== Proteome of acetate-tolerized Pseudomonas putida isolate 2H grown on glucose [1-207 of 1866] ==

Isolate 2H was derived from a Pseudomonas putida KT2440 strain lacking its isoprenol degradation genes (PP_2675, PP_2676). Mutation rates were raised with a dominant-negative mismatch-repair protein (MutL E36K), and clones were selected for growth on acetate in the presence of inhibitory isoprenol concentrations. Here the isolate was grown in M9 minimal medium with glucose as the sole carbon source and its whole-cell proteome measured by label-free mass spectrometry.

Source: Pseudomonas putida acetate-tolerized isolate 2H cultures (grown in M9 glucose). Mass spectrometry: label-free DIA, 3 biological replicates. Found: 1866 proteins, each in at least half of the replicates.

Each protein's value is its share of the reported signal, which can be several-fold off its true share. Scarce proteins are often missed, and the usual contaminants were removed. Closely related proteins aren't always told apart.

rank,gene name,accession,description,amount (%)
1,tufB,Q88QN7,Elongation factor Tu-B,3.3
2,fusA,Q88QN8,Elongation factor G 1,1.7
3,groEL,Q88N55,Chaperonin GroEL,1.2
4,rpoC,Q88QP1,DNA-directed RNA polymerase subunit beta',1.1
5,rpoB,Q88QP2,DNA-directed RNA polymerase subunit beta,1.1
6,rpsA,Q88M03,30S ribosomal protein S1,1
7,atpD,Q88BX4,ATP synthase subunit beta,0.88
8,dnaK,Q88DU2,Chaperone protein DnaK,0.85
9,atpA,Q88BX2,ATP synthase subunit alpha,0.85
10,aceE,Q88QZ5,Pyruvate dehydrogenase E1 component,0.82
11,rplB,Q88QN2,Large ribosomal subunit protein uL2,0.82
12,tsf,Q88MH9,Elongation factor Ts,0.78
13,PP_4012,Q88FS1,"Isocitrate dehydrogenase, NADP-dependent, monomeric-type",0.77
14,rplA,Q88QP4,Large ribosomal subunit protein uL1,0.76
15,rplE,Q88QM3,Large ribosomal subunit protein uL5,0.74
16,rplC,Q88QN5,Large ribosomal subunit protein uL3,0.72
17,sucC,Q88FB2,Succinate--CoA ligase [ADP-forming] subunit beta,0.6
18,acnB,Q88KF1,Aconitate hydratase B,0.6
19,rpsD,Q88QL2,Small ribosomal subunit protein uS4,0.59
20,gltB,Q88CV4,"Glutamate synthase, large subunit",0.58
21,PP_1084,Q88NW9,"Antioxidant, AhpC/Tsa family",0.57
22,carB,Q88DU6,Carbamoyl phosphate synthase large chain,0.57
23,rpsB,Q88MI0,Small ribosomal subunit protein uS2,0.57
24,rpsH,Q88QM1,Small ribosomal subunit protein uS8,0.52
25,rpsG,Q88QN9,Small ribosomal subunit protein uS7,0.52
26,oadA,Q88C37,"Oxaloacetate decarboxylase, alpha subunit",0.52
27,rplI,Q88DF1,Large ribosomal subunit protein bL9,0.5
28,purL,Q88P16,Phosphoribosylformylglycinamidine synthase,0.5
29,htpG,Q88FB9,Chaperone protein HtpG,0.5
30,ilvC,Q88DZ0,Ketol-acid reductoisomerase (NADP(+)),0.49
31,kgdA,Q88FA9,"2-oxoglutarate dehydrogenase, E1 component",0.49
32,pnp,Q88DW0,Polyribonucleotide nucleotidyltransferase,0.49
33,rpsJ,Q88QN6,Small ribosomal subunit protein uS10,0.48
34,tig,Q88KJ1,Trigger factor,0.47
35,rplJ,Q88QP3,Large ribosomal subunit protein uL10,0.47
36,rpsC,Q88QM9,Small ribosomal subunit protein uS3,0.46
37,rne,Q88LM4,Ribonuclease E,0.45
38,oprF,Q88L46,Outer membrane protein OprF,0.45
39,maeB,Q88CU5,Malic enzyme,0.44
40,lpdG,Q88FB1,Dihydrolipoyl dehydrogenase,0.42
41,rplP,Q88QM8,Large ribosomal subunit protein uL16,0.42
42,sucD,Q88FB3,Succinyl-CoA ligase,0.4
43,kgdB,Q88FB0,Dihydrolipoyllysine-residue succinyltransferase component of 2-oxoglutarate dehydrogenase complex,0.4
44,rplY,Q88PX7,Large ribosomal subunit protein bL25,0.39
45,arcA,Q88P52,Arginine deiminase,0.39
46,glnA,Q88CY3,Glutamine synthetase,0.38
47,rpsI,Q88N96,Small ribosomal subunit protein uS9,0.38
48,nrdA,Q88NM8,Ribonucleoside-diphosphate reductase,0.37
49,infB,Q88DV7,Translation initiation factor IF-2,0.37
50,rpsE,Q88QL8,Small ribosomal subunit protein uS5,0.37
51,rpoA,Q88QL1,DNA-directed RNA polymerase subunit alpha,0.36
52,rplO,Q88QL6,Large ribosomal subunit protein uL15,0.36
53,PP_1015,Q88P38,"Sugar ABC transporter, periplasmic sugar-binding protein",0.36
54,gap-2,Q88KZ0,Glyceraldehyde-3-phosphate dehydrogenase,0.35
55,rplD,Q88QN4,Large ribosomal subunit protein uL4,0.35
56,rplK,Q88QP5,Large ribosomal subunit protein uL11,0.35
57,argG,P59604,Argininosuccinate synthase,0.34
58,oprI,Q88KG8,Outer membrane lipoprotein OprI,0.34
59,ppsA,Q88L53,Phosphoenolpyruvate synthase,0.33
60,rpsK,P59374,Small ribosomal subunit protein uS11,0.33
61,accC-2,Q88C36,"Acetyl-CoA carboxylase, biotin carboxylase",0.33
62,aceF,Q88QZ6,Acetyltransferase component of pyruvate dehydrogenase complex,0.33
63,gap-1,Q88P44,Glyceraldehyde-3-phosphate dehydrogenase,0.32
64,rplS,Q88MV3,Large ribosomal subunit protein bL19,0.32
65,rplU,Q88Q10,Large ribosomal subunit protein bL21,0.31
66,rplM,Q88N97,Large ribosomal subunit protein uL13,0.31
67,rpsF,Q88DE8,Small ribosomal subunit protein bS6,0.3
68,aspS,Q88NJ4,Aspartate--tRNA(Asp/Asn) ligase,0.3
69,eda,Q88P29,2-dehydro-3-deoxyphosphogluconate aldolase/4-hydroxy-2-oxoglutarate aldolase,0.3
70,rhlE,Q88D48,ATP-dependent RNA helicase RhlE,0.29
71,pykA,Q88N54,Pyruvate kinase,0.28
72,PP_1786,Q88LZ0,"Glycosyl transferase, putative",0.28
73,rplN,Q88QM5,Large ribosomal subunit protein uL14,0.27
74,rplL,P0A157,Large ribosomal subunit protein bL12,0.27
75,valS,Q88P76,Valine--tRNA ligase,0.27
76,tyrB-1,Q88LG1,Aromatic-amino-acid aminotransferase,0.27
77,fliC,Q88ES5,Flagellin,0.26
78,pal,P0A138,Peptidoglycan-associated lipoprotein,0.26
79,rplF,Q88QM0,Large ribosomal subunit protein uL6,0.26
80,glyA2,Q88Q27,Serine hydroxymethyltransferase 2,0.26
81,deaD,Q88LR1,ATP-dependent RNA helicase DeaD,0.25
82,pgl,Q88P30,6-phosphogluconolactonase,0.25
83,metK,Q88D60,S-adenosylmethionine synthase,0.24
84,PP_5044,Q88CY5,GTP-binding protein TypA/BipA,0.24
85,rplX,Q88QM4,Large ribosomal subunit protein uL24,0.24
86,clpB,Q88Q71,Chaperone protein ClpB,0.24
87,rpsS,Q88QN1,Small ribosomal subunit protein uS19,0.24
88,edd,Q88P43,6-phosphogluconate dehydratase,0.24
89,nusA,Q88DV6,Transcription termination/antitermination protein NusA,0.24
90,rpsU,P0A165,Small ribosomal subunit protein bS21,0.24
91,atpF,Q88BX0,ATP synthase subunit b,0.24
92,gltA,Q88FA4,Citrate synthase,0.24
93,leuS,Q88DN1,Leucine--tRNA ligase,0.24
94,guaA,Q88P21,GMP synthase [glutamine-hydrolyzing],0.24
95,ilvD,Q88CQ2,Dihydroxy-acid dehydratase,0.24
96,serA,Q88CM5,D-3-phosphoglycerate dehydrogenase,0.23
97,PP_4473,Q88EI9,Aspartate kinase,0.23
98,cysI,Q88KB9,"Sulphite reductase hemoprotein, beta subunit",0.23
99,tolC,Q88EE6,Agglutination protein,0.23
100,cysNC,Q88NA8,Sulfate adenylyltransferase subunit 1,0.22
101,rplT,Q88K24,Large ribosomal subunit protein bL20,0.22
102,lysS,Q88MS3,Lysine--tRNA ligase,0.22
103,sdhA,Q88FA7,Succinate dehydrogenase flavoprotein subunit,0.21
104,rpsP,Q88MV6,Small ribosomal subunit protein bS16,0.21
105,rho,Q88CG7,Transcription termination factor Rho,0.21
106,alaS,Q88EI8,Alanine--tRNA ligase,0.21
107,trpB,Q88RP6,Tryptophan synthase beta chain,0.21
108,rplV,Q88QN0,Large ribosomal subunit protein uL22,0.21
109,purB,Q88FR7,Adenylosuccinate lyase,0.21
110,rpsQ,Q88QM6,Small ribosomal subunit protein uS17,0.21
111,PP_2006,Q88LC9,Protein OrfX2/OrfX3/P47 domain-containing protein,0.2
112,PP_0897,Q88PF3,"Fumarate hydratase, class I",0.2
113,groES,Q88N56,Co-chaperonin GroES,0.2
114,eno,Q88MF9,Enolase,0.2
115,arcB,Q88P53,"Ornithine carbamoyltransferase, catabolic",0.2
116,oprB-1,Q88P34,Porin B,0.2
117,ilvB,Q88DY8,Acetolactate synthase,0.2
118,PP_0913,Q88PD7,Imelysin-like domain-containing protein,0.2
119,proC-1,Q88GE6,Pyrroline-5-carboxylate reductase,0.2
120,gyrA,Q88M08,DNA gyrase subunit A,0.19
121,ileS,Q88Q92,Isoleucine--tRNA ligase,0.19
122,purH,Q88DK3,Bifunctional purine biosynthesis protein PurH,0.19
123,leuA,Q88P28,2-isopropylmalate synthase,0.19
124,rplW,Q88QN3,Large ribosomal subunit protein uL23,0.18
125,pheT,Q88K22,Phenylalanine--tRNA ligase beta subunit,0.18
126,ndk,Q88PK1,Nucleoside diphosphate kinase,0.18
127,acpP,Q88LL5,Acyl carrier protein,0.18
128,leuB,Q88LE5,3-isopropylmalate dehydrogenase,0.18
129,nuoG,Q88FH2,NADH-quinone oxidoreductase subunit G,0.18
130,PP_4202,Q88F96,"Electron transfer flavoprotein, beta subunit",0.18
131,PP_2080,Q88L55,NAD-specific glutamate dehydrogenase,0.18
132,zwf-1,Q88P31,Glucose-6-phosphate 1-dehydrogenase,0.18
133,PP_3784,Q88GE0,Conserved domain protein,0.17
134,pyrG,Q88MG1,CTP synthase,0.17
135,rpsM,Q88QL3,Small ribosomal subunit protein uS13,0.17
136,purA,Q88DD8,Adenylosuccinate synthetase,0.17
137,secA,Q88N69,Protein translocase subunit SecA,0.17
138,kguD,Q88HI1,2-ketogluconate 6-phosphate reductase,0.17
139,atpG,Q88BX3,ATP synthase gamma chain,0.17
140,PP_2928,Q88IS1,Saccharopine dehydrogenase,0.17
141,PP_1018,Q88P35,"Sugar ABC transporter, ATP-binding subunit",0.17
142,accC-1,Q88QD6,"Acetyl-CoA carboxylase, biotin carboxylase",0.17
143,gmd,Q88LX8,"GDP-mannose 4,6-dehydratase",0.17
144,rpsL,Q88QP0,Small ribosomal subunit protein uS12,0.17
145,rplQ,Q88QL0,Large ribosomal subunit protein bL17,0.17
146,metG,Q88NV7,Methionine--tRNA ligase,0.17
147,thiC,Q88DA5,Phosphomethylpyrimidine synthase,0.16
148,fpr,Q88MD5,Ferredoxin--NADP reductase,0.16
149,tufA,Q88QP8,Elongation factor Tu-A,0.16
150,rpmB,Q88C99,Large ribosomal subunit protein bL28,0.16
151,hupB,Q88KI7,DNA-binding protein HU-beta,0.16
152,PP_4201,Q88F97,"Electron transfer flavoprotein, alpha subunit",0.16
153,oprD,Q88NK1,Porin D,0.16
154,PP_0674,Q88Q24,"ABC transporter, ATP-binding protein",0.16
155,prs,Q88PX6,Ribose-phosphate pyrophosphokinase,0.16
156,gltD,Q88CV5,"Glutamate synthase, small subunit",0.16
157,lon-2,Q88KI8,Lon protease,0.16
158,nuoC,Q88FH5,NADH-quinone oxidoreductase subunit C/D,0.16
159,PP_1099,Q88NV5,Cold-shock domain family protein,0.16
160,rpmC,Q88QM7,Large ribosomal subunit protein uL29,0.15
161,fda,Q88D67,"Fructose-1,6-bisphosphate aldolase",0.15
162,katG,Q88GQ0,Catalase-peroxidase,0.15
163,glyS,Q88RR9,Glycine--tRNA ligase beta subunit,0.15
164,potF-2,Q88CJ9,"Putrescine ABC transporter, periplasmic putrescine-binding protein",0.15
165,murA,Q88P88,UDP-N-acetylglucosamine 1-carboxyvinyltransferase,0.15
166,gyrB,Q88RW6,DNA gyrase subunit B,0.15
167,proS,Q88NK2,Proline--tRNA ligase,0.15
168,clpX,Q88KI9,ATP-dependent Clp protease ATP-binding subunit ClpX,0.15
169,PP_3781,Q88GE3,Oxygen-independent Coproporphyrinogen III oxidase family protein,0.15
170,leuC,Q88LE8,3-isopropylmalate dehydratase large subunit,0.15
171,davD,Q88RC0,Glutarate-semialdehyde dehydrogenase,0.15
172,oprQ,Q88R66,Outer membrane protein OprE3,0.15
173,PP_3839,Q88G86,"Alcohol dehydrogenase, zinc-containing",0.14
174,ppiB,Q88IU6,Peptidyl-prolyl cis-trans isomerase,0.14
175,PP_3775,Q88GE9,"Sarcosine oxidase, putative",0.14
176,iscS,Q88PK8,Cysteine desulfurase IscS,0.14
177,guaB,Q88P22,Inosine-5'-monophosphate dehydrogenase,0.14
178,tktA,Q88D62,Transketolase,0.14
179,rpoD,Q88QU7,RNA polymerase sigma factor RpoD,0.14
180,rplR,Q88QL9,Large ribosomal subunit protein uL18,0.14
181,rpmA,Q88Q09,Large ribosomal subunit protein bL27,0.14
182,prlC,Q88RN3,Oligopeptidase A,0.14
183,ilvE,Q88H54,Branched-chain-amino-acid aminotransferase,0.14
184,infC,Q88K26,Translation initiation factor IF-3,0.14
185,pepN,Q88LB8,Aminopeptidase N,0.14
186,davT,Q88RB9,5-aminovalerate aminotransferase DavT,0.14
187,adk,P0A136,Adenylate kinase,0.14
188,hslU,Q88D27,ATP-dependent protease ATPase subunit HslU,0.13
189,PP_1791,Q88LY5,"Aldolase/synthase, putative",0.13
190,argH,P59618,Argininosuccinate lyase,0.13
191,PP_0545,Q88QE9,Aldehyde dehydrogenase family protein,0.13
192,ftsZ,Q59692,Cell division protein FtsZ,0.13
193,ftsH,Q88DV1,ATP-dependent zinc metalloprotease FtsH,0.13
194,hisD,P59400,Histidinol dehydrogenase,0.13
195,tyrB-2,Q88GX7,Aromatic-amino-acid aminotransferase,0.13
196,thrC,Q88MU7,Threonine synthase,0.13
197,efp,Q88LS0,Elongation factor P,0.13
198,pgk,Q88D64,Phosphoglycerate kinase,0.13
199,rpsN,Q88QM2,Small ribosomal subunit protein uS14,0.13
200,pgi2,Q88DW7,Glucose-6-phosphate isomerase 2,0.13
201,thrS,Q88K27,Threonine--tRNA ligase,0.13
202,PP_0397,Q88QU0,Protein kinase,0.12
203,PP_3379,Q88HH8,"Epimerase KguE, putative",0.12
204,oprE,Q88R99,Porin E,0.12
205,hupN,Q88P78,"DNA-binding protein HU, form N",0.12
206,rpsT,Q88Q95,Small ribosomal subunit protein bS20,0.12
207,secD,Q88PL5,Protein translocase subunit SecD,0.12

The most abundant proteins are those of translation, transcription and protein folding, with TCA cycle enzymes and amino acid biosynthesis enzymes such as glutamate synthase and carbamoyl phosphate synthase close behind.